ZNF831, Zinc finger protein 831, Homo sapiens

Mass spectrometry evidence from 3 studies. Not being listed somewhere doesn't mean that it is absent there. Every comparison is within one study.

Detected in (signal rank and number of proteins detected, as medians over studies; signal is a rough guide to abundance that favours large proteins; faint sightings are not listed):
• KCNR cells  rank 1100 of 8700 (1 study)
• Mast97 cells  rank 1100 of 8700 (1 study)
• MAST109 cells  rank 1400 of 8700 (1 study)

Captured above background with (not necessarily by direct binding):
• EZH2 ProtA-TurboID vs IgG control, after DMSO, in human NCI-H69 small cell lung cancer cells: 4.5x (n=3)

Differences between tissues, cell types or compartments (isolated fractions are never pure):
• nucleus vs cytosol, resting cells, in Homo sapiens CD4+ T cells: 3.2x higher (n=3)